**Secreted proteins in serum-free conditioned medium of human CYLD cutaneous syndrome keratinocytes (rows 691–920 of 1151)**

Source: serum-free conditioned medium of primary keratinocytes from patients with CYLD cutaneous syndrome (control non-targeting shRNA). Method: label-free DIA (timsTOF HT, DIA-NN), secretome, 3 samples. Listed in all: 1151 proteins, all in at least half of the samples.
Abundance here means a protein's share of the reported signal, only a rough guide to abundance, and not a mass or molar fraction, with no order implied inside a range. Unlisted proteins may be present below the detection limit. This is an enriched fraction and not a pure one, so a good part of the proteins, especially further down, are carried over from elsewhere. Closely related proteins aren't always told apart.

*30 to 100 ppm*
- ACAT2 Acetyl-CoA acetyltransferase, cytosolic — usual location: cytoplasm and cytosol
- ACLY ATP-citrate synthase — usual location: cytoplasm and cytosol
- ACTR2 Actin-related protein 2 — usual location: cytoplasm and cytoskeleton
- ADAMTS15 A disintegrin and metalloproteinase with thrombospondin motifs 15 — usual location: secreted and extracellular space
- AEBP1 Adipocyte enhancer-binding protein 1 — usual location: secreted and cytoplasm
- AGO1 Protein argonaute-1 — usual location: cytoplasm and p-body
- AIFM1 Apoptosis-inducing factor 1, mitochondrial — usual location: mitochondrion and cytoplasm
- AKR1A1 Aldo-keto reductase family 1 member A1 — usual location: cytoplasm and cytosol
- AKR1B1 Aldo-keto reductase family 1 member B1 — usual location: cytoplasm
- ALDH7A1 Alpha-aminoadipic semialdehyde dehydrogenase — usual location: cytoplasm and cytosol
- ALOX12B Arachidonate 12-lipoxygenase, 12R-type — usual location: cytoplasm and perinuclear region
- ALOXE3 Hydroperoxide isomerase ALOXE3 — usual location: cytoplasm
- AMIGO2 Amphoterin-induced protein 2 — usual location: cell membrane and nucleus
- ANP32B Acidic leucine-rich nuclear phosphoprotein 32 family member B — usual location: nucleus and cytoplasm
- ANXA11 Annexin A11 — usual location: cytoplasm and melanosome
- ANXA7 Annexin A7
- ANXA8 Annexin A8
- AP2M1 AP-2 complex subunit mu — usual location: cell membrane and membrane
- APRT Adenine phosphoribosyltransferase — usual location: cytoplasm
- ARPC1B Actin-related protein 2/3 complex subunit 1B — usual location: cytoplasm and cytoskeleton
- ARPC3 Actin-related protein 2/3 complex subunit 3 — usual location: cytoplasm and cytoskeleton
- ARPC5 Actin-related protein 2/3 complex subunit 5 — usual location: cytoplasm and cytoskeleton
- B4GALNT2 Beta-1,4 N-acetylgalactosaminyltransferase 2 — usual location: Golgi and cytoplasmic vesicle membrane
- B4GAT1 Beta-1,4-glucuronyltransferase 1 — usual location: Golgi
- BLMH Bleomycin hydrolase — usual location: cytoplasm and cytoplasmic granule
- BLVRB Flavin reductase (NADPH) — usual location: cytoplasm
- BPNT1 3'(2'),5'-bisphosphate nucleotidase 1
- C11orf68 UPF0696 protein C11orf68
- CAND1 Cullin-associated NEDD8-dissociated protein 1 — usual location: cytoplasm and nucleus
- CANT1 Soluble calcium-activated nucleotidase 1 — usual location: endoplasmic reticulum and Golgi
- CAPZA2 F-actin-capping protein subunit alpha-2
- CCT2 T-complex protein 1 subunit beta — usual location: cytoplasm
- CCT4 T-complex protein 1 subunit delta — usual location: cytoplasm and melanosome
- CCT5 T-complex protein 1 subunit epsilon — usual location: cytoplasm and cytoskeleton
- CCT7 T-complex protein 1 subunit eta — usual location: cytoplasm
- CDC42 Cell division control protein 42 homolog — usual location: cell membrane and cytoplasm
- CDSN Corneodesmosin — usual location: secreted
- CEMIP2 Cell surface hyaluronidase CEMIP2 — usual location: cell membrane
- CHID1 Chitinase domain-containing protein 1 — usual location: secreted and lysosome
- CHST3 Carbohydrate sulfotransferase 3 — usual location: Golgi
- CLIC4 Chloride intracellular channel protein 4 — usual location: cytoplasm and cytoskeleton
- CNDP2 Cytosolic non-specific dipeptidase — usual location: cytoplasm
- CNP 2',3'-cyclic-nucleotide 3'-phosphodiesterase — usual location: membrane and melanosome
- CNPY2 Protein canopy homolog 2 — usual location: endoplasmic reticulum
- COL11A1 Collagen alpha-1(XI) chain — usual location: secreted and extracellular space
- CORO1C Coronin-1C — usual location: cell membrane and cell projection
- CSNK1A1 Casein kinase I isoform alpha — usual location: cytoplasm and cytoskeleton
- CSNK2A1/CSNK2A3 Casein kinase II subunit alpha — usual location: nucleus
- CTNNA1 Catenin alpha-1 — usual location: cytoplasm and cytoskeleton
- CUL1 Cullin-1
- CYFIP1 Cytoplasmic FMR1-interacting protein 1 — usual location: cytoplasm and perinuclear region
- DBNL Drebrin-like protein — usual location: cytoplasm and cytoskeleton
- DDX39A/DDX39B ATP-dependent RNA helicase DDX39A — usual location: nucleus and cytoplasm
- DECR1 2,4-dienoyl-CoA reductase [(3E)-enoyl-CoA-producing], mitochondrial — usual location: mitochondrion
- DHCR7 7-dehydrocholesterol reductase — usual location: endoplasmic reticulum
- DLG1 Disks large homolog 1 — usual location: cell membrane and basolateral cell membrane
- DLST Dihydrolipoyllysine-residue succinyltransferase component of 2-oxoglutarate dehydrogenase complex, mitochondrial — usual location: mitochondrion and nucleus
- DNAJB1 DnaJ homolog subfamily B member 1 — usual location: cytoplasm and nucleus
- DNPEP Aspartyl aminopeptidase — usual location: cytoplasm
- DSC2 Desmocollin-2 — usual location: cell membrane and cell junction
- DYNC1H1 Cytoplasmic dynein 1 heavy chain 1 — usual location: cytoplasm and cytoskeleton
- ECI1 Enoyl-CoA delta isomerase 1, mitochondrial — usual location: mitochondrion
- ECM1 Extracellular matrix protein 1 — usual location: secreted and extracellular space
- EFHD2 EF-hand domain-containing protein D2 — usual location: membrane raft
- EFNB1 Ephrin-B1 — usual location: cell membrane and membrane raft
- EHD1 EH domain-containing protein 1 — usual location: recycling endosome membrane and early endosome membrane
- EIF3I Eukaryotic translation initiation factor 3 subunit I — usual location: cytoplasm
- EIF4A3 Eukaryotic initiation factor 4A-III — usual location: nucleus and cytoplasm
- EIF5A Eukaryotic translation initiation factor 5A-1 — usual location: cytoplasm and nucleus
- EIF6 Eukaryotic translation initiation factor 6 — usual location: cytoplasm and nucleus
- ELAVL1 ELAV-like protein 1 — usual location: cytoplasm and nucleus
- EPHA4 Ephrin type-A receptor 4 — usual location: cell membrane and cell projection
- EPHB4 Ephrin type-B receptor 4 — usual location: cell membrane
- EPPK1 Epiplakin — usual location: cytoplasm and cytoskeleton
- EPRS1 Bifunctional glutamate/proline--tRNA ligase — usual location: cytoplasm and cytosol
- ERO1A ERO1-like protein alpha — usual location: endoplasmic reticulum and Golgi
- ERP29 Endoplasmic reticulum resident protein 29 — usual location: endoplasmic reticulum and melanosome
- F3 Tissue factor — usual location: membrane and secreted
- FAT2 Protocadherin Fat 2 — usual location: cell membrane and cell junction
- FKBP2 Peptidyl-prolyl cis-trans isomerase FKBP2 — usual location: endoplasmic reticulum
- FLRT3 Leucine-rich repeat transmembrane protein FLRT3 — usual location: cell membrane and presynaptic cell membrane
- FREM2 FRAS1-related extracellular matrix protein 2 — usual location: cell membrane
- FUBP1 Far upstream element-binding protein 1 — usual location: nucleus
- FURIN Furin — usual location: Golgi and cell membrane
- GALNT1 Polypeptide N-acetylgalactosaminyltransferase 1 — usual location: Golgi and secreted
- GARS1 Glycine--tRNA ligase — usual location: cytoplasm and cell projection
- GART Trifunctional purine biosynthetic protein adenosine-3
- GBE1 1,4-alpha-glucan-branching enzyme
- GGCT Gamma-glutamylcyclotransferase
- GGT3P/GGT1/GGT2P Putative glutathione hydrolase 3 proenzyme — usual location: membrane
- GLS Glutaminase kidney isoform, mitochondrial — usual location: mitochondrion and cytoplasm
- GLUD1 Glutamate dehydrogenase 1, mitochondrial — usual location: mitochondrion and endoplasmic reticulum
- GNA11 Guanine nucleotide-binding protein subunit alpha-11 — usual location: cell membrane and cytoplasm
- GNPDA1 Glucosamine-6-phosphate deaminase 1 — usual location: cytoplasm
- GNPTG N-acetylglucosamine-1-phosphotransferase subunit gamma — usual location: secreted and Golgi
- GOLM1 Golgi membrane protein 1 — usual location: Golgi
- GRHPR Glyoxylate reductase/hydroxypyruvate reductase
- GSDME Gasdermin-E — usual location: cell membrane and cytoplasm
- HADH Hydroxyacyl-coenzyme A dehydrogenase, mitochondrial — usual location: mitochondrion
- HADHB Trifunctional enzyme subunit beta, mitochondrial — usual location: mitochondrion and endoplasmic reticulum
- HAGH Hydroxyacylglutathione hydrolase, mitochondrial — usual location: mitochondrion and cytoplasm
- HMCN1 Hemicentin-1 — usual location: secreted and extracellular space
- HNRNPAB Heterogeneous nuclear ribonucleoprotein A/B — usual location: nucleus and cytoplasm
- HNRNPF Heterogeneous nuclear ribonucleoprotein F — usual location: nucleus and nucleoplasm
- HNRNPH3 Heterogeneous nuclear ribonucleoprotein H3 — usual location: nucleus
- HNRNPK Heterogeneous nuclear ribonucleoprotein K — usual location: cytoplasm and nucleus
- HNRNPM Heterogeneous nuclear ribonucleoprotein M — usual location: nucleus and nucleolus
- HSD17B10 3-hydroxyacyl-CoA dehydrogenase type-2 — usual location: mitochondrion
- HSD17B8 (3R)-3-hydroxyacyl-CoA dehydrogenase — usual location: mitochondrion
- HSPA9 Stress-70 protein, mitochondrial — usual location: mitochondrion and nucleus
- HYOU1 Hypoxia up-regulated protein 1 — usual location: endoplasmic reticulum
- ICAM1 Intercellular adhesion molecule 1 — usual location: membrane
- IDH2 Isocitrate dehydrogenase [NADP], mitochondrial — usual location: mitochondrion
- IGF2R Cation-independent mannose-6-phosphate receptor — usual location: Golgi and endosome membrane
- IGFBP3 Insulin-like growth factor-binding protein 3 — usual location: secreted and nucleus
- ILF2 Interleukin enhancer-binding factor 2 — usual location: nucleus and nucleolus
- IMPDH2 Inosine-5'-monophosphate dehydrogenase 2 — usual location: cytoplasm and nucleus
- IVD Isovaleryl-CoA dehydrogenase, mitochondrial — usual location: mitochondrion
- KARS1 Lysine--tRNA ligase — usual location: cytoplasm and cytosol
- KIF5B Kinesin-1 heavy chain — usual location: cytoplasm and cytoskeleton
- KPNB1 Importin subunit beta-1 — usual location: cytoplasm and nucleus
- LAP3 Cytosol aminopeptidase — usual location: cytoplasm
- LASP1 LIM and SH3 domain protein 1 — usual location: cytoplasm and cell cortex
- LCN2 Neutrophil gelatinase-associated lipocalin — usual location: secreted and cytoplasmic granule lumen
- LIN7C Protein lin-7 homolog C — usual location: cell membrane and basolateral cell membrane
- LMAN1 Protein ERGIC-53 — usual location: endoplasmic reticulum and Golgi
- LOX Protein-lysine 6-oxidase — usual location: secreted and extracellular space
- MATN3 Matrilin-3 — usual location: secreted
- MBTPS1 Membrane-bound transcription factor site-1 protease — usual location: endoplasmic reticulum and Golgi
- ME2 NAD-dependent malic enzyme, mitochondrial — usual location: mitochondrion
- MGAT1 Alpha-1,3-mannosyl-glycoprotein 2-beta-N-acetylglucosaminyltransferase — usual location: Golgi and cytoplasm
- MINPP1 Multiple inositol polyphosphate phosphatase 1 — usual location: endoplasmic reticulum and secreted
- MMP7 Matrilysin — usual location: secreted and extracellular space
- MYADM Myeloid-associated differentiation marker — usual location: membrane
- MYDGF Myeloid-derived growth factor — usual location: secreted and endoplasmic reticulum
- MYH10 Myosin-10 — usual location: cell projection and lamellipodium
- MYL9 Myosin regulatory light polypeptide 9 — usual location: cytoplasm and cytoskeleton
- MYOF Myoferlin — usual location: cell membrane and nucleus
- NARS1 Asparagine--tRNA ligase, cytoplasmic — usual location: cytoplasm
- NASP Nuclear autoantigenic sperm protein — usual location: cytoplasm and nucleus
- NEO1 Neogenin — usual location: cell membrane
- NOMO3/NOMO1/NOMO2 BOS complex subunit NOMO3 — usual location: endoplasmic reticulum
- NONO Non-POU domain-containing octamer-binding protein — usual location: nucleus and nucleolus
- NRP1 Neuropilin-1 — usual location: secreted and mitochondrion
- NUCB2 Nucleobindin-2 — usual location: Golgi and membrane
- NUDT5 ADP-sugar pyrophosphatase — usual location: nucleus
- NUTF2 Nuclear transport factor 2 — usual location: cytoplasm and cytosol
- OGDH 2-oxoglutarate dehydrogenase complex component E1 — usual location: mitochondrion and nucleus
- P4HA2 Prolyl 4-hydroxylase subunit alpha-2 — usual location: endoplasmic reticulum
- PABPC1 Polyadenylate-binding protein 1 — usual location: cytoplasm and stress granule
- PAFAH1B1 Platelet-activating factor acetylhydrolase IB subunit beta — usual location: cytoplasm and cytoskeleton
- PAICS Bifunctional phosphoribosylaminoimidazole carboxylase/phosphoribosylaminoimidazole succinocarboxamide synthetase
- PCYT1A Choline-phosphate cytidylyltransferase A — usual location: cytoplasm and cytosol
- PDCD1LG2 Programmed cell death 1 ligand 2 — usual location: secreted and endomembrane system
- PDCD6IP Programmed cell death 6-interacting protein — usual location: cytoplasm and cytosol
- PDGFD Platelet-derived growth factor D — usual location: secreted
- PFKL ATP-dependent 6-phosphofructokinase, liver type — usual location: cytoplasm
- PHB2 Prohibitin-2 — usual location: mitochondrion and cytoplasm
- PHPT1 14 kDa phosphohistidine phosphatase — usual location: cytoplasm
- PLD3 5'-3' exonuclease PLD3 — usual location: endoplasmic reticulum and lysosome
- PLSCR3 Phospholipid scramblase 3 — usual location: mitochondrion and nucleus
- PLTP Phospholipid transfer protein — usual location: secreted and nucleus
- POLD1 DNA polymerase delta catalytic subunit — usual location: nucleus
- POMGNT1 Protein O-linked-mannose beta-1,2-N-acetylglucosaminyltransferase 1 — usual location: Golgi
- PRPF19 Pre-mRNA-processing factor 19 — usual location: nucleus and nucleoplasm
- PSAT1 Phosphoserine aminotransferase
- PSG3 Pregnancy-specific beta-1-glycoprotein 3 — usual location: secreted
- PSMA5 Proteasome subunit alpha type-5 — usual location: cytoplasm and nucleus
- PSMB2 Proteasome subunit beta type-2 — usual location: cytoplasm and nucleus
- PSMC5 26S proteasome regulatory subunit 8 — usual location: cytoplasm and nucleus
- PSME1 Proteasome activator complex subunit 1
- PTBP1 Polypyrimidine tract-binding protein 1 — usual location: nucleus
- PTGR1 Prostaglandin reductase 1 — usual location: cytoplasm
- PURB Transcriptional regulator protein Pur-beta — usual location: nucleus
- PYGB Glycogen phosphorylase, brain form
- RAB10 Ras-related protein Rab-10 — usual location: cytoplasmic vesicle membrane and Golgi
- RAB11A/RAB11B Ras-related protein Rab-11A — usual location: cell membrane and endosome membrane
- RAB7A Ras-related protein Rab-7a — usual location: cytoplasmic vesicle and phagosome membrane
- RARS1 Arginine--tRNA ligase, cytoplasmic — usual location: cytoplasm and cytosol
- RBBP4 Histone-binding protein RBBP4 — usual location: nucleus and chromosome
- RO60 RNA-binding protein RO60 — usual location: cytoplasm
- RPL11 Large ribosomal subunit protein uL5 — usual location: nucleus and nucleolus
- RPL24 Large ribosomal subunit protein eL24 — usual location: cytoplasm
- RPL35A Large ribosomal subunit protein eL33 — usual location: cytoplasm
- RPL4 Large ribosomal subunit protein uL4 — usual location: cytoplasm
- RPL6 Large ribosomal subunit protein eL6 — usual location: cytoplasm and cytosol
- RPL7A Large ribosomal subunit protein eL8 — usual location: cytoplasm
- RPL8 Large ribosomal subunit protein uL2 — usual location: cytoplasm
- RPS6 Small ribosomal subunit protein eS6 — usual location: cytoplasm and nucleus
- RSU1 Ras suppressor protein 1
- RUVBL1 RuvB-like 1 — usual location: nucleus and nucleoplasm
- RUVBL2 RuvB-like 2 — usual location: nucleus and nucleoplasm
- S100A14 Protein S100-A14 — usual location: cytoplasm
- S100A16 Protein S100-A16 — usual location: nucleus and nucleolus
- S100A2 Protein S100-A2
- SCARB1 Scavenger receptor class B member 1 — usual location: cell membrane and membrane
- SCPEP1 Retinoid-inducible serine carboxypeptidase — usual location: secreted
- SEC31A Protein transport protein Sec31A — usual location: cytoplasm and cytoplasmic vesicle
- SERBP1 SERPINE1 mRNA-binding protein 1 — usual location: cytoplasm and nucleus
- SERPINB1 Leukocyte elastase inhibitor — usual location: secreted and cytoplasm
- SERPINB3 Serpin B3 — usual location: cytoplasm
- SERPINB6 Serpin B6 — usual location: cytoplasm
- SF3B3 Splicing factor 3B subunit 3 — usual location: nucleus
- SFPQ Splicing factor, proline- and glutamine-rich — usual location: nucleus and cytoplasm
- SIL1 Nucleotide exchange factor SIL1 — usual location: endoplasmic reticulum
- SND1 Staphylococcal nuclease domain-containing protein 1 — usual location: cytoplasm and nucleus
- SNRPB/SNRPN Small nuclear ribonucleoprotein-associated proteins B and B' — usual location: cytoplasm and cytosol
- SNRPD3 Small nuclear ribonucleoprotein Sm D3 — usual location: cytoplasm and cytosol
- STIP1 Stress-induced-phosphoprotein 1 — usual location: cytoplasm and nucleus
- SUMO1 Small ubiquitin-related modifier 1 — usual location: nucleus and cytoplasm
- SUPT16H FACT complex subunit SPT16 — usual location: nucleus and chromosome
- SVEP1 Sushi, von Willebrand factor type A, EGF and pentraxin domain-containing protein 1 — usual location: secreted and nucleus
- SYNCRIP Heterogeneous nuclear ribonucleoprotein Q — usual location: cytoplasm and microsome
- TCP1 T-complex protein 1 subunit alpha — usual location: cytoplasm and cytosol
- TFG Protein TFG — usual location: endoplasmic reticulum
- THBS3 Thrombospondin-3
- TLN1 Talin-1 — usual location: cell projection and ruffle membrane
- TMA7 Translation machinery-associated protein 7
- TMBIM1 Protein lifeguard 3 — usual location: membrane and lysosome
- TMOD3 Tropomodulin-3 — usual location: cytoplasm and cytoskeleton
- TUBB2A Tubulin beta-2A chain — usual location: cytoplasm and cytoskeleton
- TUBB6 Tubulin beta-6 chain — usual location: cytoplasm and cytoskeleton
- TXNL1 Thioredoxin-like protein 1 — usual location: cytoplasm and nucleus
- UBE2K Ubiquitin-conjugating enzyme E2 K — usual location: cytoplasm
- UQCRFS1P1/UQCRFS1 Putative cytochrome b-c1 complex subunit Rieske-like protein 1 — usual location: membrane
- VTA1 Vacuolar protein sorting-associated protein VTA1 homolog — usual location: cytoplasm and endosome membrane
- WBP2 WW domain-binding protein 2 — usual location: cytoplasm and nucleus
- XYLT2 Xylosyltransferase 2 — usual location: Golgi and secreted
- YTHDF3/YTHDF1/YTHDF2 YTH domain-containing family protein 3 — usual location: cytoplasm and cytosol
- ZYX Zyxin — usual location: cytoplasm and cytoskeleton